== Mus musculus Cacnb4 Voltage-dependent L-type calcium channel subunit beta-4 [Q8R0S4] ==

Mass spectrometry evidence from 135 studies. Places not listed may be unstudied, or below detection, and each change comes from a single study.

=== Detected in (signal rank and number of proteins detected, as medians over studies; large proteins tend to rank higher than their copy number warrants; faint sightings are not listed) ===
- Purkinje cells: no. 770 of 2600 (1 study)
- frontal cortex: no. 1200 of 5400 (2 studies, 1100 to 1300)
- striatum: no. 1300 of 5700 (7 studies, 1100 to 1800)
- olfactory bulb: no. 1300 of 5200 (2 studies, 1000 to 1600)
- cerebellum: no. 1300 of 4500 (10 studies, middle half 1000 to 1500)
- dentate gyrus: no. 1200 of 3800 (2 studies, 670 to 1800)
- cerebral cortex: no. 1600 of 5000 (13 studies, middle half 1300 to 1900)
- brain: no. 1600 of 5200 (38 studies, middle half 1200 to 2100)
- prefrontal cortex: no. 1700 of 5600 (4 studies, 740 to 2300)
- hippocampus: no. 1600 of 4400 (31 studies, middle half 1300 to 2200)
- mixed forebrain culture: no. 1500 of 3300 (1 study)
- nucleus accumbens: no. 1100 of 1600 (3 studies, 900 to 3600)
- thalamus: no. 2600 of 8800 (1 study)
- ventral tegmental area: no. 1600 of 3200 (1 study)
- corpus callosum: no. 2000 of 5100 (2 studies, 1200 to 2800)
- dentate gyrus granule cell layer: no. 1800 of 3700 (1 study)
- cortex: no. 1900 of 4200 (1 study)
- hippocampal CA pyramidal cell layer: no. 2000 of 3800 (1 study)
- retina: no. 3000 of 6100 (3 studies, 2400 to 3800)
- spinal cord: no. 2800 of 5300 (2 studies, 2200 to 3300)
- hypothalamus: no. 3100 of 6700 (4 studies, 2700 to 3800)
- forebrain excitatory neurons: no. 2900 of 4700 (1 study)
- hippocampal neurons: no. 4000 of 8000 (1 study)
- kidney: no. 4700 of 11000 (1 study)
- cortical neurons: no. 3700 of 5900 (2 studies, 2100 to 5300)
- primary neurons: no. 4600 of 9200 (1 study)
- hippocampal graft (Homo sapiens with Mus musculus): no. 4700 of 7600 (1 study)

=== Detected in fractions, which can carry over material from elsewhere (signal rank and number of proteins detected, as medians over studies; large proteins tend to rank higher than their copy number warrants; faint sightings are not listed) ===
- brain, synaptoneurosomes: no. 680 of 4300 (1 study)
- cerebral cortex, synaptoneurosomes: no. 1100 of 8600 (1 study)
- prefrontal cortex, synaptic membranes: no. 680 of 3100 (1 study)
- striatum, synaptic membranes: no. 690 of 2700 (2 studies, 680 to 700)
- brain, membranes: no. 840 of 3900 (3 studies, 660 to 1100)
- striatum, synaptosomes: no. 1200 of 7800 (1 study)
- cerebellum, synaptic membranes: no. 770 of 3000 (1 study)
- hippocampus, synaptic membranes: no. 770 of 2900 (1 study)
- hippocampus, synaptosomes: no. 1200 of 6600 (2 studies, 810 to 1600)
- brain, synaptic vesicles: no. 880 of 3100 (1 study)
- cerebral cortex, synaptosomes: no. 1400 of 6400 (2 studies)

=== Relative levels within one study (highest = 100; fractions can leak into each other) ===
- brain 100, kidney 8, liver 7
- brain 100, liver 41, kidney 23
- brain 100
- dorsal spinal cord 100, dorsal root ganglion 32
- cerebellum 100, frontal cortex 75, striatum 51, hippocampus 50, down to olfactory bulb 36

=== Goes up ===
- 4 weeks vs 1 week of age — brain of C57BL/6J mice — 5.6-fold (n=9)
- 4 weeks vs 1 week of age — kidney of C57BL/6J mice — 2-fold (n=10)

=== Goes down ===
- insulin glargine vs vehicle, in Atm knockout — cerebellum of adult mice — 3.2-fold (n=3)
- Mfn2 knockout vs control, at 8 weeks — YFP-high sorted Purkinje neurons of mice — 1.7-fold (n=3)

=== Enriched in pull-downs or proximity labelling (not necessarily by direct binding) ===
- anti-RBM5 rabbit antibody pull-down vs no-antibody control, wild type — brain tissue of wild-type and R6/2 Huntington's disease model mice, co-immunoprecipitation — 4-fold (n=4)
- Nex-TurboID vs wild type without TurboID — streptavidin pull-downs of biotinylated proteins from brain of adult mice — 2.5-fold (n=3)
- light irradiation (100 mA) vs no light — biotin-labeled proteins enriched from mouse cerebellum after in vivo photo-proximity labeling with GRID2 nanobody Nb381-DBF and labeling reagent 2 — 2.7-fold (n=2)
- light irradiation (50 mA) vs 0 mA — biotin-labeled proteins enriched from mouse cerebellum after in vivo photo-proximity labeling with GRID2 nanobody Nb381-DBF and labeling reagent 2 — 2.2-fold (n=2)
- PSD-targeted TurboID vs no TurboID — streptavidin pull-downs from somatosensory cortex of Sim1-Cre mice (layer 5 PT neurons) — 2.1-fold (n=2)
- APEX2 labeling vs APEX2-negative control — streptavidin pull-downs from striatum of adult mice with APEX2 expressed in dopaminergic neurons — 16-fold (n=4)
- Anxa1-Cre APEX2 pull-down vs Cre-negative control, Lrrk2 G2019S vehicle — streptavidin pull-downs of APEX2-biotinylated proteins from the striatum of adult mice with Anxa1-Cre-targeted dopamine axons — 6.6-fold (n=3)

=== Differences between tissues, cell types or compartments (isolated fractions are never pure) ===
- dorsal spinal cord vs dorsal root ganglia — Mus musculus — 3.2-fold higher (n=6)
- kidney vs brain — Mus musculus — 12-fold lower (n=2)
- kidney vs brain — Mus musculus — 4.5-fold lower (n=2)
- liver vs brain — Mus musculus — 15-fold lower (n=2)
- liver vs brain — Mus musculus — 2.4-fold lower (n=2)

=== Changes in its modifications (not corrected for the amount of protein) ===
- S16 phosphorylation (Q8R0S4): TrkC D240A;D242A knock-in vs wild type — cortex of 4-6 week-old mice — 1.3-fold lower (n=4)
- S423 phosphorylation (Q8R0S4): high KCl (56 mM, 5 min) vs low KCl (5.6 mM, 5 min) — cultured hippocampal neurons from mouse embryos (DIV21) — 1.4-fold lower (n=4)
- S443 phosphorylation (Q8R0S4): TrkC D240A;D242A knock-in vs wild type — cortex of 4-6 week-old mice — 1.9-fold lower (n=4)
- S474 phosphorylation (Q8R0S4): TrkC D240A;D242A knock-in vs wild type — cortex of 4-6 week-old mice — 2.1-fold lower (n=4)
- S480 phosphorylation (Q8R0S4): TrkC D240A;D242A knock-in vs wild type — cortex of 4-6 week-old mice — 1.9-fold lower (n=4)
- S507 phosphorylation (Q8R0S4): TrkC D240A;D242A knock-in vs wild type — cortex of 4-6 week-old mice — 1.5-fold lower (n=4)
- T194 phosphorylation (Q8R0S4): high KCl (56 mM, 5 min) vs low KCl (5.6 mM, 5 min) — cultured hippocampal neurons from mouse embryos (DIV21) — 1.9-fold lower (n=4)